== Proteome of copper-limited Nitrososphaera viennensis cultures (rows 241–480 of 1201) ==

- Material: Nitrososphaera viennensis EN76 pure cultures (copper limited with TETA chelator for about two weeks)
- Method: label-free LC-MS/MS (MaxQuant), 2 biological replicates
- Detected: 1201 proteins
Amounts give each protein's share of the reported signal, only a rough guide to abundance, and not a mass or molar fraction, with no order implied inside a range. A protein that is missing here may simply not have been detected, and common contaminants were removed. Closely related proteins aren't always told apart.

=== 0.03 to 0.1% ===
- adh5 – NAD-dependent alcohol dehydrogenase [A0A060HK18]
- adkA – Adenylate kinase [A0A060HR20]
- aIF-2 – Probable translation initiation factor IF-2 [A0A060HQ01]
- argF – Ornithine carbamoyltransferase [A0A060HP68]
- aroB – 3-dehydroquinate synthase [A0A060HMI7]
- aroC – Chorismate synthase [A0A060HMH8]
- aspC – Aminotransferase [A0A060HHE7]
- atpF – Archaeal A1A0-type ATP synthase, subunit F [A0A060HNI0]
- atpI – V-type ATP synthase subunit I [A0A060HN12]
- carA – Carbamoyl-phosphate synthase small chain [A0A060HHP4]
- carB – Carbamoyl-phosphate synthase large chain [A0A060HEI9]
- cas5-1 – Putative CRISPR-associated protein Cas5d [A0A060HR59]
- cca – CCA-adding enzyme [A0A060HNR9]
- cdc6-1 – ORC1-type DNA replication protein [A0A060HGN6]
- citE – Putative citrate/ citryl-CoA lyase [A0A060HMJ4]
- coxB – Putative heme-copper oxidase subunit II [A0A060HPG5]
- csd – Putative cysteine desulfurase [A0A060HNY5]
- cysC – Adenylyl-sulfate kinase [A0A060HMS6]
- cysM1 – Putative cysteine synthase [A0A060HR66]
- cysM2 – Cysteine synthase [A0A060HED8]
- dps2 – Putative ferritin, Dps family protein [A0A060HLA0]
- dps4 – Ferritin, Dps family protein [A0A060HPT9]
- dys1 – Deoxyhypusine synthase [A0A060HMS3]
- dys2 – Deoxyhypusine synthase [A0A060HJS1]
- ecr – Exosome complex RNA-binding protein [A0A060HLZ5]
- ef1b – Elongation factor 1-beta [A0A060HCS0]
- egsA – Glycerol-1-phosphate dehydrogenase [A0A060HFS1]
- eIf-2a – Translation initiation factor 2, subunit alpha [A0A060HM31]
- eIF-2B – Translation initiation factor 2, subunit beta [A0A060HU69]
- eif2g – Translation initiation factor 2, subunit gamma [A0A060HNT1]
- etfA – Putative electron transfer flavoprotein, subunit alpha [A0A060HFD4]
- etfB – Putative electron transfer flavoprotein, subunit beta [A0A060HJ67]
- fabG1 – 3-oxoacyl-(Acyl-carrier-protein) reductase [A0A060HN26]
- fen – Flap endonuclease 1 [A0A060HFX3]
- fumC – Putative fumarate hydratase [A0A060HQS5]
- garR – Putative 2-hydroxy-3-oxopropionate reductase [A0A060HIX3]
- gatE – Glutamyl-tRNA(Gln) amidotransferase subunit E [A0A060HG15]
- gltA – Citrate synthase [A0A060HJQ2]
- gltX – Glutamate--tRNA ligase [A0A060HN78]
- hcs – Putative hydroxymethylglutaryl-CoA synthase [A0A060HLX3]
- hemB21 – Delta-aminolevulinic acid dehydratase [A0A060HM47]
- hemL2 – Glutamate-1-semialdehyde 2,1-aminomutase [A0A060HNL0]
- hisB – Imidazoleglycerol-phosphate dehydratase [A0A060HJ64]
- hisC – Histidinol-phosphate aminotransferase [A0A060HT08]
- hisD – Histidinol dehydrogenase [A0A060HU31]
- hisI – Phosphoribosyl-AMP cyclohydrolase [A0A060HLE3]
- hsp21 – Heat-shock protein Hsp21 [A0A060HNM8]
- ilvB – Acetolactate synthase [A0A060HND7]
- ilvE2 – Branched-chain-amino-acid aminotransferase [A0A060HII9]
- ilvH – Acetolactate synthase, small subunit [A0A060HPD7]
- leuA – 2-isopropylmalate synthase [A0A060HHN8]
- lsrF – Putative aldolase LsrF [A0A060HEH8]
- lysK – Putative [A0A060HLK9]
- lysS – Lysine--tRNA ligase [A0A060HGF0]
- mngA – Mannosyl-3-phosphoglycerate synthase [A0A060HDM7]
- msrA – Peptide methionine sulfoxide reductase MsrA [A0A060HLH1]
- mtnA – Putative methylthioribose-1-phosphate isomerase [A0A060HVE8]
- mvk – Mevalonate kinase [A0A060HIS7]
- nac – Nascent polypeptide-associated complex protein [A0A060HKS4]
- nadE – NH(3)-dependent NAD(+) synthetase [A0A060HL98]
- nadK – NAD kinase [A0A060HGP1]
- nadX – Probable L-aspartate dehydrogenase [A0A060HLV1]
- nfo – Probable endonuclease 4 [A0A060HHG5]
- nifU – SUF system FeS cluster assembly protein [A0A060HJP3]
- nnrE – NAD(P)H-hydrate epimerase [A0A060HGH1]
- nuoC – NADH-quinone oxidoreductase subunit C [A0A060HQG4]
- nusG – Transcription elongation factor Spt5 [A0A060HBV1]
- NVIE_000080 – DUF2024 domain-containing protein [A0A060HFN5]
- NVIE_000110 – Nitroreductase-like protein [A0A060HEY4]
- NVIE_000340 – Sulfurtransferase [A0A060HM05]
- NVIE_000360 – 4Fe-4S ferredoxin iron-sulfur binding domain protein [A0A060HBR3]
- NVIE_000500 – Putative translation elongation factor EF Tu-like protein [A0A060HF29]
- NVIE_001040 – Putative membrane associated signal transduction histidine kinase, with phosphoacceptor and ATP binding domain [A0A060HFY7]
- NVIE_001850 – Uncharacterized protein [A0A060HFK5]
- NVIE_002010 – Muconolactone isomerase domain-containing protein [A0A060HC98]
- NVIE_002220 – Beta propeller domain containing protein [A0A060HML7]
- NVIE_002310 – Uncharacterized protein [A0A060HMM3]
- NVIE_002410 – Protein SirB1 N-terminal domain-containing protein [A0A060HMN0]
- NVIE_002490 – SpoVT-AbrB domain-containing protein [A0A060HGI1]
- NVIE_002990 – Uncharacterized protein [A0A060HFY2]
- NVIE_003100 – Uncharacterized protein [A0A060HCP5]
- NVIE_003180 – Methyltransferase type 11 [A0A060HFZ6]
- NVIE_003190 – Uncharacterized protein [A0A060HGP6]
- NVIE_003370 – Putative Zn-ribbon RNA-binding protein [A0A060HG14]
- NVIE_003530 – Thioredoxin-like fold domain-containing protein [A0A060HCT3]
- NVIE_004270 – Uncharacterized protein [A0A060HN22]
- NVIE_004740 – Uncharacterized protein [A0A060HH42]
- NVIE_004940 – Acetoacetyl-CoA thiolase or ketoacyl-CoA thiolase [A0A060HD78]
- NVIE_005300 – PUA domain containing protein [A0A060HMC6]
- NVIE_006070 – Putative transcriptional regulator, AsnC family [A0A060HHJ3]
- NVIE_006260 – Putative CoA-binding domain protein [A0A060HHM6]
- NVIE_007040 – Methyltransferase type 12 [A0A060HHA2]
- NVIE_007130 – Putative FMN-binding pyridoxamine 5-phosphate oxidase [A0A060HP30]
- NVIE_007160 – Putative Alpha/beta hydrolase fold [A0A060HI25]
- NVIE_007590 – UDP-N-acetyl-D-mannosamine dehydrogenase [A0A060HHE4]
- NVIE_007640 – Putative oxidoreductase domain protein [A0A060HHE6]
- NVIE_007740 – Putative transcriptional regulator, AsnC family [A0A060HHF4]
- NVIE_007780 – Putative PilT domain protein/Type II secretion system protein E [A0A060HP73]
- NVIE_007960 – Uncharacterized protein [A0A060HN70]
- NVIE_008040 – Putative fumarylacetoacetate hydrolase [A0A060HI98]
- NVIE_008090 – TPR repeat protein [A0A060HN84]
- NVIE_008180 – Putative SirA family protein [A0A060HIA9]
- NVIE_008290 – Uncharacterized protein [A0A060HPB3]
- NVIE_008530 – Putative NAD-dependent alcohol dehydrogenase [A0A060HHN2]
- NVIE_008740 – Putative small nuclear ribonucleoprotein [A0A060HNF5]
- NVIE_009740 – Putative nucleic acid binding OB-fold tRNA/helicase-type [A0A060HPR7]
- NVIE_010520 – Uncharacterized protein [A0A060HF58]
- NVIE_010770 – Uncharacterized protein [A0A060HF91]
- NVIE_011030 – Thioredoxin domain-containing protein [A0A060HQ75]
- NVIE_011070 – Putative guanosine polyphosphate pyrophosphohydrolase/synthetase [A0A060HP45]
- NVIE_011330 – Putative polyketide cyclase/dehydrase [A0A060HFH4]
- NVIE_011440 – Uncharacterized protein [A0A060HFI8]
- NVIE_011710 – Putative TldD/pmbA family protein [A0A060HFP3]
- NVIE_011780 – Putative Ferritin superfamily protein [A0A060HPF4]
- NVIE_011860 – MEMO1 family protein NVIE_011860 [A0A060HQJ8]
- NVIE_012360 – Uncharacterized protein [A0A060HFU1]
- NVIE_013060 – UbiD family decarboxylase [A0A060HPR1]
- NVIE_013430 – Uncharacterized protein [A0A060HJX4]
- NVIE_013550 – NIF superfamily domain-containing protein [A0A060HJ93]
- NVIE_013600 – GTP binding protein [A0A060HG46]
- NVIE_013660 – Uncharacterized protein [A0A060HJZ5]
- NVIE_014200 – Putative Transcriptional regulator [A0A060HK38]
- NVIE_014210 – Carboxypeptidase regulatory-like domain-containing protein [A0A060HQ32]
- NVIE_014480 – Putative glyoxalase/bleomycin resistance domain protein [A0A060HGD4]
- NVIE_014730 – Putative chaperonin Hsp60/Cpn60/TCP-1 [A0A060HGG3]
- NVIE_014970 – Putative nickel-responsive regulator [A0A060HQC0]
- NVIE_015510 – Uncharacterized protein [A0A060HKN1]
- NVIE_016030 – Roadblock/LAMTOR2 domain-containing protein [A0A060HKV5]
- NVIE_016450 – Uncharacterized protein [A0A060HRW0]
- NVIE_016470 – Putative transcriptional regulator, AsnC family [A0A060HH57]
- NVIE_016510 – Putative lysine biosynthesis protein LysW [A0A060HH68]
- NVIE_017090 – Uncharacterized protein [A0A060HS38]
- NVIE_017220 – Purine nucleoside phosphorylase [A0A060HR46]
- NVIE_017360 – Putative CPISPR-associated protein [A0A060HKK0]
- NVIE_017400 – Putative FAD/NAD(P)-binding oxidoreductase [A0A060HS70]
- NVIE_017610 – ABC transporter-related RNase L inhibitor [A0A060HHF1]
- NVIE_017710 – Putative NorQ like ATPase [A0A060HLD6]
- NVIE_017960 – Carbonate dehydratase [A0A060HSC1]
- NVIE_018310 – Putative transcriptional regulator [A0A060HRE1]
- NVIE_018420 – Putative CMP/dCMP deaminase zinc-binding [A0A060HKT7]
- NVIE_020560 – Putative molybdopterin biosynthesis protein MoeB [A0A060HS36]
- NVIE_020700 – Uncharacterized protein [A0A060HME5]
- NVIE_022450 – Putative beta-lactamase domain protein [A0A060HSR7]
- NVIE_022490 – Uncharacterized protein [A0A060HMY1]
- NVIE_022590 – Zinc-ribbon domain-containing protein [A0A060HSS6]
- NVIE_022870 – Putative signal-transduction protein [A0A060HTX1]
- NVIE_023210 – Uncharacterized protein [A0A060HSX3]
- NVIE_023310 – Uncharacterized protein [A0A060HJ35]
- NVIE_023630 – Putative PQQ dependent glucose 1-dehydrogenase [A0A060HMB7]
- NVIE_024250 – Putative thioesterase superfamily protein [A0A060HNE4]
- NVIE_024670 – Zinc-ribbon domain-containing protein [A0A060HTD4]
- NVIE_024700 – RPA-like protein [A0A060HJJ6]
- NVIE_025090 – ABC efflux transporter, ATP-binding protein, Drug Exporter-1 (DrugE1) Family [A0A060HMQ6]
- NVIE_025190 – Proteasome assembly chaperone family protein [A0A060HMR8]
- NVIE_025270 – Oligosaccharyl transferase STT3 [A0A060HUN4]
- NVIE_025950 – Uncharacterized protein [A0A060HTV4]
- NVIE_027250 – Radical SAM domain protein [A0A060HU99]
- NVIE_027290 – Uncharacterized protein [A0A060HPE4]
- NVIE_027470 – Aminotransferase [A0A060HKI3]
- NVIE_027650 – Putative methyltransferase type 11 [A0A060HUD7]
- NVIE_027780 – DUF3108 domain-containing protein [A0A060HPJ0]
- NVIE_027940 – Uncharacterized protein [A0A060HUF9]
- NVIE_028400 – Radical SAM domain protein [A0A060HKS1]
- NVIE_028640 – Methylmalonyl-CoA mutase, small subunit, C-terminus [A0A060HKU6]
- NVIE_029220 – Putative transcriptional regulator, AsnC family [A0A060HPZ5]
- NVIE_029940 – Uncharacterized protein [A0A060HV30]
- NVIE_0541 – Putative transcriptional regulator, XRE family [A0A060HGL8]
- NVIE_0772 – Uncharacterized protein [A0A060HI59]
- NVIE_1757 – Putative RNA polymerase subunit, Rpc34-like [A0A060HKH7]
- NVIE_2925 – ABC transporter, ATP-binding protein [A0A060HVQ6]
- NVIE_3025 – DUF1802 family protein [A0A060HUZ7]
- panB – 3-methyl-2-oxobutanoate hydroxymethyltransferase [A0A060HQJ9]
- pdxS – Pyridoxal 5-phosphate synthase subunit PdxS [A0A060HUX4]
- pepQ – Putative creatinase [A0A060HJK0]
- petC – Putative Rieske 2Fe-2S domain cytochrome b6-f complex iron-sulfur subunit [A0A060HFV1]
- pfdA – Prefoldin subunit alpha [A0A060HV45]
- pfdB – Prefoldin subunit beta [A0A060HM00]
- phaE – Putative poly(3-hydroxyalkanoate) synthase component [A0A060HLN6]
- ppdK – Pyruvate, phosphate dikinase [A0A060HQ59]
- prf – Peptide chain release factor subunit 1 [A0A060HNE3]
- purA – Adenylosuccinate synthetase [A0A060HL88]
- purL – Phosphoribosylformylglycinamidine synthase subunit PurL [A0A060HNR8]
- purM – Phosphoribosylformylglycinamidine cyclo-ligase [A0A060HQ82]
- purP1 – 5-formaminoimidazole-4-carboxamide-1-(Beta)-D-ribofuranosyl 5-monophosphate ligase [A0A060HJF9]
- pyrB – Aspartate carbamoyltransferase [A0A060HIK2]
- pyrE – Orotate phosphoribosyltransferase [A0A060HR74]
- pyrH – Uridylate kinase [A0A060HNM3]
- radA2 – DNA repair and recombination protein RadA [A0A060HHA7]
- radA3 – DNA repair and recombination protein RadA [A0A060HNS0]
- rfcS – Replication factor C small subunit [A0A060HG31]
- ribK – Riboflavin kinase [A0A060HLP7]
- rpiA – Ribose-5-phosphate isomerase [A0A060HME7]
- rpl11p – 50S ribosomal protein L11 [A0A060HVY1]
- rpl12p – 50S ribosomal protein L12 [A0A060HQZ0]
- rpl13p – 50S ribosomal protein L13 [A0A060HEZ5]
- rpl2p – 50S ribosomal protein L2 [A0A060HNR3]
- rpl5p – 50S ribosomal protein L5 [A0A060HM94]
- rpoF – DNA-directed RNA polymerase, subunit F [A0A060HPQ3]
- rpoH – DNA-directed RNA polymerase subunit H [A0A060HJY2]
- rpoL – Putative DNA-directed RNA polymerase subunit L [A0A060HNF8]
- rpoN – DNA-directed RNA polymerase subunit N [A0A060HQJ5]
- rps10p – 30S ribosomal protein S10 [A0A060HK55]
- rps12p – 30S ribosomal protein S12 [A0A060HJX7]
- rps17e – 30S ribosomal protein S17e [A0A060HI72]
- rps26e – 30S ribosomal protein S26e [A0A060HHC6]
- rps28e – 30S ribosomal protein S28e [A0A060HNZ5]
- rps8p – 30S ribosomal protein S8 [A0A060HD85]
- rtcB – tRNA-splicing ligase RtcB [A0A060HJR9]
- sat – Sulfate adenylyltransferase [A0A060HJQ1]
- sdhA – Succinate dehydrogenase flavoprotein subunit/fumarate reductase [A0A060HMQ1]
- sdhB – FeS-center protein of succinate dehydrogenase/fumarate reductase [A0A060HCL0]
- srp54 – Signal recognition particle 54 kDa protein [A0A060HKW9]
- sufD – Putative FeS cluster assembly protein sufD [A0A060HQN8]
- sufS – Cysteine desulfurase/selenocysteine lyase [A0A060HFV0]
- tal – Probable transaldolase [A0A060HKM8]
- tfe – Transcription factor E [A0A060HLC0]
- thiD – Putative phosphomethylpyrimidine kinase [A0A060HDX8]
- thrA – Aspartokinase [A0A060HPC4]
- thrC1 – Threonine synthase [A0A060HD60]
- ths3 – Archaeal thermosome [A0A060HRT5]
- ths4 – Archaeal thermosome [A0A060HLU1]
- tktB – Transketolase, C-terminal subunit [A0A060HS98]
- tmk – Probable thymidylate kinase [A0A060HPK4]
- topoI – DNA topoisomerase IB [A0A060HQD6]
- trpG – Anthranilate synthase component II [A0A060HGM2]
- trpS – Tryptophan--tRNA ligase [A0A060HF15]
- truB – Probable tRNA pseudouridine synthase B [A0A060HG65]
- trxB – Thioredoxin reductase [A0A060HHJ1]

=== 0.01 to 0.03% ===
- cas8a1 – Putative CRISPR-associated protein Cas8a1 [A0A060HUV4]
- cdc48-5 – AAA family ATPase, CDC48 subfamily [A0A060HSK4]
- glmM – Phosphoglucosamine mutase [A0A060HQ08]
- NVIE_006130 – Uncharacterized protein [A0A060HML3]
- NVIE_006580 – Putative metal-dependent RNase with beta-lactamase domain [A0A060HNU8]
- NVIE_008070 – Putative aspartate/glutamate/uridylate kinase [A0A060HED0]
- NVIE_027190 – Uncharacterized protein [A0A060HKF5]
- NVIE_027790 – EVE domain-containing protein [A0A060HUE9]
- NVIE_0472 – Putative phosphate transport regulator [A0A060HGD1]
- purB – Adenylosuccinate lyase [A0A060HRD3]
- purD – Phosphoribosylamine--glycine ligase [A0A060HHQ0]
- purQ – Phosphoribosylformylglycinamidine synthase subunit PurQ [A0A060HGZ6]